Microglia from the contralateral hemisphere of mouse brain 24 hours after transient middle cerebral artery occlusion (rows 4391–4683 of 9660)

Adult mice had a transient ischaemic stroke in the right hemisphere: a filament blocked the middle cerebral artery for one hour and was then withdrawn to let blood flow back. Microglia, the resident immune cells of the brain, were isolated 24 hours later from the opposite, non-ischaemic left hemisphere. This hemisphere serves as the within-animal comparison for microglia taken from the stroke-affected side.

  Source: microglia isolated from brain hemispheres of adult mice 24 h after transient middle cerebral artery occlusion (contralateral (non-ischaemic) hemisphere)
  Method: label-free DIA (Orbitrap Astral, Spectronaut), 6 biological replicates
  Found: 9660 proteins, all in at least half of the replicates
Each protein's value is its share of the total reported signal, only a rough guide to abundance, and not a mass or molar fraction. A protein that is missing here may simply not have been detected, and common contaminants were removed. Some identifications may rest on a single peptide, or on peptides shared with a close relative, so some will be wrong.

rank	gene	name	abundance (ppm)	detected_in
4391	Ces2a	Pyrethroid hydrolase Ces2a	19	6/6
4392	Pds5b	Sister chromatid cohesion protein PDS5 homolog B	19	6/6
4393	Mpc2	Mitochondrial pyruvate carrier 2	19	6/6
4394	Use1	Vesicle transport protein USE1	19	6/6
4395	Lyrm2	LYR motif-containing protein 2	19	6/6
4396	Dkc1	H/ACA ribonucleoprotein complex subunit DKC1	19	6/6
4397	Ormdl3	ORM1-like protein 3	19	6/6
4398	Card19	Caspase recruitment domain-containing protein 19	19	6/6
4399	Map7d2	MAP7 domain-containing protein 2	19	5/6
4400	Bola3	BolA-like protein 3	19	6/6
4401	Ikbkb	Inhibitor of nuclear factor kappa-B kinase subunit beta	19	6/6
4402	Cd1d1	Antigen-presenting glycoprotein CD1d1	19	6/6
4403	Cdh2	Cadherin-2	19	6/6
4404	Slc25a45	Solute carrier family 25 member 45	19	6/6
4405	Rab40b	Ras-related protein Rab-40B	19	5/6
4406	Arb2a	Cotranscriptional regulator ARB2A	19	6/6
4407	Tssc4	U5 small nuclear ribonucleoprotein TSSC4	19	6/6
4408	S100a14	Protein S100-A14	19	6/6
4409	Trim12a	Tripartite motif-containing protein 12A	19	6/6
4410	Magi3	Membrane-associated guanylate kinase, WW and PDZ domain-containing protein 3	19	6/6
4411	Trim3	Tripartite motif-containing protein 3	19	6/6
4412	Wnk2	Serine/threonine-protein kinase WNK2	19	6/6
4413	Cpsf4	Cleavage and polyadenylation specificity factor subunit 4	19	6/6
4414	Nin	Ninein	19	6/6
4415	Aqp4	Aquaporin-4	19	6/6
4416	Tmem208	Transmembrane protein 208	19	6/6
4417	Limd1	LIM domain-containing protein 1	19	6/6
4418	Xrcc6	X-ray repair cross-complementing protein 6	19	6/6
4419	Wdr45b	WD repeat domain phosphoinositide-interacting protein 3	19	6/6
4420	Mrpl28	Large ribosomal subunit protein bL28m	19	6/6
4421	Gemin8	Gem-associated protein 8	19	6/6
4422	Txnl4a	Thioredoxin-like protein 4A	19	6/6
4423	Prex1	Phosphatidylinositol 3,4,5-trisphosphate-dependent Rac exchanger 1 protein	19	6/6
4424	Psph	Phosphoserine phosphatase	19	6/6
4425	Erg	Transcriptional regulator ERG	19	6/6
4426	Rnf7	RING-box protein 2	19	6/6
4427	Smarcd1	SWI/SNF-related matrix-associated actin-dependent regulator of chromatin subfamily D member 1	19	6/6
4428	Rab29	Ras-related protein Rab-7L1	19	6/6
4429	Alpl	Alkaline phosphatase, tissue-nonspecific isozyme	19	6/6
4430	Agfg2	Arf-GAP domain and FG repeat-containing protein 2	19	6/6
4431	Dph6	Diphthine--ammonia ligase	19	6/6
4432	Sdhaf4	Succinate dehydrogenase assembly factor 4, mitochondrial	19	6/6
4433	Slit2	Slit homolog 2 protein	19	6/6
4434	Slc16a4	Monocarboxylate transporter 5	19	6/6
4435	Mzt1	Mitotic-spindle organizing protein 1	19	6/6
4436	Fyco1	FYVE and coiled-coil domain-containing protein 1	19	6/6
4437	Rbpms	RNA-binding protein with multiple splicing	19	6/6
4438	Mrpl39	Large ribosomal subunit protein mL39	19	6/6
4439	Ctr9	RNA polymerase-associated protein CTR9 homolog	19	6/6
4440	Ube2f	NEDD8-conjugating enzyme UBE2F	19	6/6
4441	Tmtc3	Protein O-mannosyl-transferase TMTC3	19	6/6
4442	Bloc1s5	Biogenesis of lysosome-related organelles complex 1 subunit 5	19	6/6
4443	Pdlim7	PDZ and LIM domain protein 7	19	6/6
4444	Syne2	Nesprin-2	19	6/6
4445	Rab33b	Ras-related protein Rab-33B	19	6/6
4446	Accs	1-aminocyclopropane-1-carboxylate synthase-like protein 1	19	6/6
4447	Rfesd	Rieske domain-containing protein	19	6/6
4448	Nabp2	SOSS complex subunit B1	19	6/6
4449	Higd1a	HIG1 domain family member 1A, mitochondrial	19	6/6
4450	Wdr91	WD repeat-containing protein 91	18	6/6
4451	Stim2	Stromal interaction molecule 2	18	6/6
4452	Hdhd5	Haloacid dehalogenase-like hydrolase domain-containing 5	18	6/6
4453	Sumf1	Formylglycine-generating enzyme	18	6/6
4454	Arl6ip4	ADP-ribosylation factor-like protein 6-interacting protein 4	18	6/6
4455	Mthfd1l	Monofunctional C1-tetrahydrofolate synthase, mitochondrial	18	6/6
4456	Afg3l1	Mitochondrial inner membrane m-AAA protease component AFG3L1	18	6/6
4457	Pdha2	Pyruvate dehydrogenase E1 component subunit alpha, testis-specific form, mitochondrial	18	6/6
4458	Septin6	Septin-6	18	6/6
4459	Dock3	Dedicator of cytokinesis protein 3	18	6/6
4460	Hdac4	Histone deacetylase 4	18	6/6
4461	Mrpl41	Large ribosomal subunit protein mL41	18	6/6
4462	Abcb8	Mitochondrial potassium channel ATP-binding subunit	18	6/6
4463	Phyhip	Phytanoyl-CoA hydroxylase-interacting protein	18	6/6
4464	Tomm6	Mitochondrial import receptor subunit TOM6 homolog	18	6/6
4465	Taf6l	TAF6-like RNA polymerase II p300/CBP-associated factor-associated factor 65 kDa subunit 6L	18	6/6
4466	Mms19	MMS19 nucleotide excision repair protein homolog	18	6/6
4467	Aifm2	Ferroptosis suppressor protein 1	18	6/6
4468	Atl1	Atlastin-1	18	6/6
4469	Slc12a5	Solute carrier family 12 member 5	18	6/6
4470	Q9CRC3	UPF0235 protein C15orf40 homolog	18	6/6
4471	Ercc1	DNA excision repair protein ERCC-1	18	6/6
4472	Med30	Mediator of RNA polymerase II transcription subunit 30	18	6/6
4473	Ddx3y	ATP-dependent RNA helicase DDX3Y	18	6/6
4474	Rcan1	Calcipressin-1	18	6/6
4475	Wipf3	WAS/WASL-interacting protein family member 3	18	6/6
4476	Nova1	RNA-binding protein Nova-1	18	6/6
4477	Znf787	Zinc finger protein 787	18	6/6
4478	Mcm3	DNA replication licensing factor MCM3	18	6/6
4479	Lrrc45	Leucine-rich repeat-containing protein 45	18	6/6
4480	Hmbs	Porphobilinogen deaminase	18	6/6
4481	Adam17	Disintegrin and metalloproteinase domain-containing protein 17	18	6/6
4482	Efcab14	EF-hand calcium-binding domain-containing protein 14	18	6/6
4483	Tnfaip3	Tumor necrosis factor alpha-induced protein 3	18	6/6
4484	Ptpmt1	Phosphatidylglycerophosphatase and protein-tyrosine phosphatase 1	18	6/6
4485	Myo9a	Unconventional myosin-IXa	18	6/6
4486	Ifngr1	Interferon gamma receptor 1	18	6/6
4487	Lsm10	U7 snRNA-associated Sm-like protein LSm10	18	6/6
4488	Ecsit	Evolutionarily conserved signaling intermediate in Toll pathway, mitochondrial	18	6/6
4489	Stx16	Syntaxin-16	18	6/6
4490	Cxxc5	CXXC-type zinc finger protein 5	18	6/6
4491	Tmem231	Transmembrane protein 231	18	6/6
4492	Mrpl18	Large ribosomal subunit protein uL18m	18	6/6
4493	Entpd5	Ectonucleoside triphosphate diphosphohydrolase 5	18	6/6
4494	Sdcbp	Syntenin-1	18	6/6
4495	Sptlc1	Serine palmitoyltransferase 1	18	6/6
4496	Cmtm4	CKLF-like MARVEL transmembrane domain-containing protein 4	18	6/6
4497	Rnps1	RNA-binding protein with serine-rich domain 1	18	6/6
4498	Mtfr1l	Mitochondrial fission regulator 1-like	18	6/6
4499	Calb1	Calbindin	18	6/6
4500	Sec62	Translocation protein SEC62	18	6/6
4501	Fstl1	Follistatin-related protein 1	18	6/6
4502	Mgat3	Beta-1,4-mannosyl-glycoprotein 4-beta-N-acetylglucosaminyltransferase	18	6/6
4503	Mcmbp	Mini-chromosome maintenance complex-binding protein	18	6/6
4504	Tubgcp3	Gamma-tubulin complex component 3	18	6/6
4505	Jcad	Junctional cadherin 5-associated protein	18	6/6
4506	Cnot9	CCR4-NOT transcription complex subunit 9	18	6/6
4507	Snrnp25	U11/U12 small nuclear ribonucleoprotein 25 kDa protein	18	5/6
4508	Ufsp2	Ufm1-specific protease 2	18	6/6
4509	Selenos	Selenoprotein S	18	6/6
4510	Taok3	Serine/threonine-protein kinase TAO3	18	6/6
4511	Emc3	ER membrane protein complex subunit 3	18	6/6
4512	Casd1	N-acetylneuraminate (7)9-O-acetyltransferase	18	6/6
4513	Rfc2	Replication factor C subunit 2	18	6/6
4514	Taf12	Transcription initiation factor TFIID subunit 12	18	6/6
4515	Borcs7	BLOC-1-related complex subunit 7	18	6/6
4516	Gtf3c5	General transcription factor 3C polypeptide 5	18	6/6
4517	Emp3	Epithelial membrane protein 3	18	6/6
4518	Rxra	Retinoic acid receptor RXR-alpha	18	6/6
4519	Rbsn	Rabenosyn-5	18	6/6
4520	Mapre3	Microtubule-associated protein RP/EB family member 3	18	6/6
4521	Cdh5	Cadherin-5	18	6/6
4522	Gpm6b	Neuronal membrane glycoprotein M6-b	18	6/6
4523	Q922M7	Ashwin	18	6/6
4524	Fhod1	FH1/FH2 domain-containing protein 1	18	6/6
4525	Qsox1	Sulfhydryl oxidase 1	18	6/6
4526	Igkc	Immunoglobulin kappa constant	18	6/6
4527	Otulin	Ubiquitin thioesterase otulin	18	6/6
4528	Crtc3	CREB-regulated transcription coactivator 3	18	6/6
4529	Antkmt	Adenine nucleotide translocase lysine N-methyltransferase	18	6/6
4530	Lgmn	Legumain	18	6/6
4531	Kiaa1549	UPF0606 protein KIAA1549	18	6/6
4532	Ing3	Inhibitor of growth protein 3	18	6/6
4533	Rabl3	Rab-like protein 3	18	6/6
4534	Slc25a15	Mitochondrial ornithine transporter 1	18	6/6
4535	Sp2	Transcription factor Sp2	18	6/6
4536	Q8VE95	UPF0598 protein C8orf82 homolog	18	6/6
4537	Cox15	Heme A synthase COX15	18	6/6
4538	Tyk2	Non-receptor tyrosine-protein kinase TYK2	18	6/6
4539	Dnajc15	DnaJ homolog subfamily C member 15	18	6/6
4540	Glb1l	Beta-galactosidase-1-like protein	18	6/6
4541	Kiaa2013	Uncharacterized protein KIAA2013	18	6/6
4542	Coro2a	Coronin-2A	18	6/6
4543	Nptxr	Neuronal pentraxin receptor	18	6/6
4544	Tacc2	Transforming acidic coiled-coil-containing protein 2	18	6/6
4545	Rnf214	RING finger protein 214	18	6/6
4546	Gng3	Guanine nucleotide-binding protein G(I)/G(S)/G(O) subunit gamma-3	18	6/6
4547	Rab9b	Ras-related protein Rab-9B	18	6/6
4548	Serpini1	Neuroserpin	18	6/6
4549	Dcun1d5	DCN1-like protein 5	18	6/6
4550	Tdrp	Testis development-related protein	18	6/6
4551	Nprl2	GATOR1 complex protein NPRL2	18	5/6
4552	Inpp5k	Inositol polyphosphate 5-phosphatase K	18	6/6
4553	Cep131	Centrosomal protein of 131 kDa	18	6/6
4554	Syn2	Synapsin-2	18	6/6
4555	Haao	3-hydroxyanthranilate 3,4-dioxygenase	18	6/6
4556	Smap1	Stromal membrane-associated protein 1	18	6/6
4557	Znf143	Zinc finger protein 143	18	6/6
4558	Olfml3	Olfactomedin-like protein 3	18	6/6
4559	Taf9	Transcription initiation factor TFIID subunit 9	18	6/6
4560	Cnot10	CCR4-NOT transcription complex subunit 10	18	6/6
4561	Arhgap15	Rho GTPase-activating protein 15	18	6/6
4562	Zfand6	AN1-type zinc finger protein 6	18	6/6
4563	Wdr4	tRNA (guanine-N(7)-)-methyltransferase non-catalytic subunit WDR4	18	6/6
4564	Itga4	Integrin alpha-4	18	6/6
4565	Hspa13	Heat shock 70 kDa protein 13	18	6/6
4566	Slc27a4	Long-chain fatty acid transport protein 4	18	6/6
4567	Pcnx4	Pecanex-like protein 4	18	6/6
4568	Aatf	Protein AATF	18	6/6
4569	Dtymk	Thymidylate kinase	18	6/6
4570	Polr1c	DNA-directed RNA polymerases I and III subunit RPAC1	18	6/6
4571	Itm2c	Integral membrane protein 2C	18	6/6
4572	Xpr1	Solute carrier family 53 member 1	18	6/6
4573	Nfic	Nuclear factor 1 C-type	18	6/6
4574	Cep290	Centrosomal protein of 290 kDa	18	6/6
4575	Ciao2b	Cytosolic iron-sulfur assembly component 2B	18	6/6
4576	Pdcd4	Programmed cell death protein 4	18	6/6
4577	Ppp4r3b	Serine/threonine-protein phosphatase 4 regulatory subunit 3B	18	6/6
4578	Stard3nl	STARD3 N-terminal-like protein	18	6/6
4579	Aldh1l2	Mitochondrial 10-formyltetrahydrofolate dehydrogenase	18	6/6
4580	Lcat	Phosphatidylcholine-sterol acyltransferase	18	6/6
4581	Ube2g1	Ubiquitin-conjugating enzyme E2 G1	18	6/6
4582	Caap1	Caspase activity and apoptosis inhibitor 1	18	6/6
4583	Ldb1	LIM domain-binding protein 1	18	6/6
4584	Ccdc122	Coiled-coil domain-containing protein 122	18	6/6
4585	Ramp1	Receptor activity-modifying protein 1	18	5/6
4586	Trim8	E3 ubiquitin-protein ligase TRIM8	18	6/6
4587	Inip	SOSS complex subunit C	18	6/6
4588	Mxra7	Matrix-remodeling-associated protein 7	18	6/6
4589	Gpkow	G-patch domain and KOW motifs-containing protein	18	6/6
4590	Pdcd10	Programmed cell death protein 10	18	6/6
4591	Ifi30	Gamma-interferon-inducible lysosomal thiol reductase	18	6/6
4592	Adamtsl4	ADAMTS-like protein 4	18	6/6
4593	Taf10	Transcription initiation factor TFIID subunit 10	18	6/6
4594	Mfn2	Mitofusin-2	18	6/6
4595	Nt5c3a	Cytosolic 5'-nucleotidase 3A	18	6/6
4596	Mrpl37	Large ribosomal subunit protein mL37	18	6/6
4597	Nvl	Nuclear valosin-containing protein-like	18	6/6
4598	Tmem41a	Transmembrane protein 41A	17	6/6
4599	Nbea	Neurobeachin	17	6/6
4600	Oxa1l	Mitochondrial inner membrane protein OXA1L	17	6/6
4601	Etv3	ETS translocation variant 3	17	6/6
4602	Krtcap2	Dolichyl-diphosphooligosaccharide--protein glycosyltransferase subunit KCP2	17	6/6
4603	Hspbp1	Hsp70-binding protein 1	17	6/6
4604	Agpat1	1-acyl-sn-glycerol-3-phosphate acyltransferase alpha	17	6/6
4605	Ankrd39	Ankyrin repeat domain-containing protein 39	17	6/6
4606	Map3k3	Mitogen-activated protein kinase kinase kinase 3	17	6/6
4607	Mettl25	Probable methyltransferase-like protein 25	17	6/6
4608	Parva	Alpha-parvin	17	6/6
4609	Nfatc3	Nuclear factor of activated T-cells, cytoplasmic 3	17	6/6
4610	Apcs	Serum amyloid P-component	17	6/6
4611	Mrps18c	Small ribosomal subunit protein bS18m	17	6/6
4612	Pdcd2l	Programmed cell death protein 2-like	17	6/6
4613	Insr	Insulin receptor	17	6/6
4614	Rrm2b	Ribonucleoside-diphosphate reductase subunit M2 B	17	6/6
4615	Yju2	Splicing factor YJU2	17	6/6
4616	Snx20	Sorting nexin-20	17	6/6
4617	Bsdc1	BSD domain-containing protein 1	17	6/6
4618	Itgb4	Integrin beta-4	17	6/6
4619	Rin3	Ras and Rab interactor 3	17	6/6
4620	Ppp2r5a	Serine/threonine-protein phosphatase 2A 56 kDa regulatory subunit alpha isoform	17	6/6
4621	P01915	H-2 class II histocompatibility antigen, E-D beta chain	17	4/6
4622	Slco4a1	Solute carrier organic anion transporter family member 4A1	17	6/6
4623	Ap3m1	AP-3 complex subunit mu-1	17	6/6
4624	Cenpa	Histone H3-like centromeric protein A	17	6/6
4625	Sap30l	Histone deacetylase complex subunit SAP30L	17	6/6
4626	Sult1c2	Sulfotransferase 1C2	17	6/6
4627	B4galt1	Beta-1,4-galactosyltransferase 1	17	6/6
4628	Cpne2	Copine-2	17	6/6
4629	Trim32	E3 ubiquitin-protein ligase TRIM32	17	6/6
4630	Naip6	Baculoviral IAP repeat-containing protein 1f	17	4/6
4631	Ctso	Cathepsin O	17	6/6
4632	Virma	Protein virilizer homolog	17	6/6
4633	Cep68	Centrosomal protein of 68 kDa	17	6/6
4634	Timm23	Mitochondrial import inner membrane translocase subunit Tim23	17	6/6
4635	B4gat1	Beta-1,4-glucuronyltransferase 1	17	6/6
4636	Ppp2r5e	Serine/threonine-protein phosphatase 2A 56 kDa regulatory subunit epsilon isoform	17	6/6
4637	Cenpc	Centromere protein C	17	6/6
4638	Mrps6	Small ribosomal subunit protein bS6m	17	6/6
4639	Btk	Tyrosine-protein kinase BTK	17	6/6
4640	Rnf220	E3 ubiquitin-protein ligase Rnf220	17	6/6
4641	Gorasp1	Golgi reassembly-stacking protein 1	17	6/6
4642	Dok3	Docking protein 3	17	6/6
4643	Tut7	Terminal uridylyltransferase 7	17	6/6
4644	Crb2	Protein crumbs homolog 2	17	6/6
4645	Ubl7	Ubiquitin-like protein 7	17	6/6
4646	Rbms1	RNA-binding motif, single-stranded-interacting protein 1	17	6/6
4647	Sdc2	Syndecan-2	17	6/6
4648	Syt11	Synaptotagmin-11	17	3/6
4649	Stk3	Serine/threonine-protein kinase 3	17	6/6
4650	C5	Complement C5	17	6/6
4651	Rel	Proto-oncogene c-Rel	17	6/6
4652	Fam91a1	Protein FAM91A1	17	6/6
4653	Gps2	G protein pathway suppressor 2	17	6/6
4654	Ubl4a	Ubiquitin-like protein 4A	17	6/6
4655	Tab1	TGF-beta-activated kinase 1 and MAP3K7-binding protein 1	17	6/6
4656	Coa7	Cytochrome c oxidase assembly factor 7	17	6/6
4657	Znf382	Zinc finger protein 382	17	6/6
4658	Mrps7	Small ribosomal subunit protein uS7m	17	6/6
4659	Tada3	Transcriptional adapter 3	17	6/6
4660	Ptpre	Receptor-type tyrosine-protein phosphatase epsilon	17	6/6
4661	Cript	Cysteine-rich PDZ-binding protein	17	6/6
4662	Fads2	Acyl-CoA 6-desaturase	17	6/6
4663	Elp2	Elongator complex protein 2	17	6/6
4664	Iqgap2	Ras GTPase-activating-like protein IQGAP2	17	6/6
4665	Fmo5	Flavin-containing monooxygenase 5	17	6/6
4666	Mblac2	Acyl-coenzyme A thioesterase MBLAC2	17	6/6
4667	Vps4a	Vacuolar protein sorting-associated protein 4A	17	6/6
4668	Ephx2	Bifunctional epoxide hydrolase 2	17	6/6
4669	Col9a1	Collagen alpha-1(IX) chain	17	6/6
4670	Dmxl1	DmX-like protein 1	17	6/6
4671	Tspan33	Tetraspanin-33	17	6/6
4672	Q8BN57	Protein C3orf33 homolog	17	5/6
4673	Arhgap42	Rho GTPase-activating protein 42	17	5/6
4674	Klhl42	Kelch-like protein 42	17	6/6
4675	Setd1b	Histone-lysine N-methyltransferase SETD1B	17	6/6
4676	Cutc	Copper homeostasis protein cutC homolog	17	6/6
4677	Yju2b	Probable splicing factor YJU2B	17	6/6
4678	Steap2	Metalloreductase STEAP2	17	6/6
4679	Alg1	Chitobiosyldiphosphodolichol beta-mannosyltransferase	17	6/6
4680	Ssu72	RNA polymerase II subunit A C-terminal domain phosphatase SSU72	17	6/6
4681	Sall3	Sal-like protein 3	17	6/6
4682	Soat1	Sterol O-acyltransferase 1	17	6/6
4683	Rpia	Ribose-5-phosphate isomerase	17	6/6